Title: Chlamydomonas reinhardtii low-starch strain after 18 h in 0.2 M NaCl versus the onset of salt exposure

The starch-deficient Chlamydomonas reinhardtii strain CC-4325 (sta1-1) was grown mixotrophically in TAP medium and then resuspended in medium with an extra 0.2 M NaCl. Cells sampled 18 h later are compared with cells collected at the moment of resuspension.

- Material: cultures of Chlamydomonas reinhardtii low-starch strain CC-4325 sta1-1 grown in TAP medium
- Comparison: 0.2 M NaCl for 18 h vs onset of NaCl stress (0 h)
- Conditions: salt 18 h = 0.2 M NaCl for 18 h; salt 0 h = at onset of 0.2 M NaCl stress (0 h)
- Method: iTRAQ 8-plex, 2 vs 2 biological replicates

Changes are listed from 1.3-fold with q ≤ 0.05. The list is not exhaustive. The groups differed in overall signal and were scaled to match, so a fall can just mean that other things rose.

Of 1931 proteins compared, 31 were higher and 17 lower in “salt 18 h” than in “salt 0 h”.

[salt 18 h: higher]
symbol	protein_name	fold	consistent_replicates	q
PHC24	Cell wall protein pherophorin-C24	2.6x	2/2	0.0008
CHLREDRAFT_134489	Uncharacterized protein	2x	2/2	0.0008
CHLREDRAFT_146945	Glycerol-3-phosphate dehydrogenase	2x	2/2	0.0008
CHLREDRAFT_142024	ABC transporter domain-containing protein	1.9x	2/2	0.01
CHLREDRAFT_190503	Predicted protein	1.9x	2/2	0.0008
CHLREDRAFT_187997	Predicted protein	1.8x	2/2	0.001
CHLREDRAFT_192823	Putative uncharacterized protein	1.7x	2/2	0.008
LHCSR3	Stress-related chlorophyll a/b binding protein 2	1.7x	2/2	0.0008
CHLREDRAFT_182946	Predicted protein	1.6x	2/2	0.02
SNE5	NAD-dependent epimerase/dehydratase	1.6x	2/2	0.0008
CHLREDRAFT_166267	Predicted protein	1.6x	2/2	0.004
PHC14	Cell wall protein pherophorin-C14	1.6x	2/2	0.02
HSP22E	Heat shock protein 22E	1.6x	2/2	0.02
FAP25	Flagellar associated protein	1.5x	2/2	0.05
CHLREDRAFT_146499	Serine aminopeptidase S33 domain-containing protein	1.5x	2/2	0.01
LCI23	Low-CO2-inducible protein	1.5x	2/2	0.02
CHLREDRAFT_100208	Predicted protein	1.5x	2/2	0.03
CHLREDRAFT_93561	Predicted protein	1.4x	2/2	0.008
AGG4	Agg2 paralog	1.4x	2/2	0.05
MSRA3	Peptide methionine sulfoxide reductase	1.4x	2/2	0.02
CHLREDRAFT_184100	Predicted protein	1.4x	2/2	0.02
FAS3	Fasciclin-like protein	1.4x	2/2	0.008
CHLREDRAFT_194003	Predicted protein	1.4x	2/2	0.008
EZY22	NAD-dependent epimerase/dehydratase	1.4x	2/2	0.02
ALD1	Aldehyde dehydrogenase	1.4x	2/2	0.01
CHLREDRAFT_190192	Uncharacterized protein	1.4x	2/2	0.04
CHLREDRAFT_175612	Predicted protein	1.3x	2/2	0.02
VSP4	Hydroxyproline-rich glycoprotein VSP4	1.3x	2/2	0.04
GAPC	Glyceraldehyde-3-phosphate dehydrogenase, cytosolic	1.3x	2/2	0.009
CHLREDRAFT_132881	Predicted protein	1.3x	2/2	0.03
LIP-36G1	Envelope protein	1.3x	2/2	0.02

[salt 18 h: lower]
gene	description	fold	consistent_replicates	q
Q3HTK2	Pherophorin-C5 protein	2x	2/2	0.0008
CHLREDRAFT_205649	Thylakoid lumen protein	1.8x	2/2	0.004
FAP12	Flagellar associated protein	1.8x	2/2	0.004
FAP35	Flagellar associated protein	1.7x	2/2	0.005
FEA2	Fe-assimilating protein 2	1.6x	2/2	0.008
h43	Fe-assimilating protein 1	1.5x	2/2	0.02
chlB	Light-independent protochlorophyllide reductase subunit B	1.5x	2/2	0.02
RBD2	Rubredoxin	1.5x	2/2	0.02
CHLREDRAFT_93758	Predicted protein	1.4x	2/2	0.02
CYC1	Cytochrome c	1.4x	2/2	0.008
HMOX1	Heme oxygenase	1.4x	2/2	0.02
FOX1	Ferroxidase-like protein	1.4x	2/2	0.02
S1	Plastid ribosomal protein S1	1.4x	2/2	0.008
CHLREDRAFT_192728	Predicted protein	1.3x	2/2	0.05
CHLREDRAFT_106748	Predicted protein	1.3x	2/2	0.03
CGL78	Uncharacterized protein	1.3x	2/2	0.02
CHLREDRAFT_170954	Predicted protein	1.3x	2/2	0.04

Glycerol-3-phosphate dehydrogenase, pherophorin C24, LHCSR3 and HSP22E rise, consistent with osmotic and light stress. Among the decreases are the iron-assimilation proteins FEA1, FEA2 and FOX1, along with pherophorin C5. This comparison spans 18 h of culture as well as salt exposure, so growth-related shifts such as medium conditioning may contribute.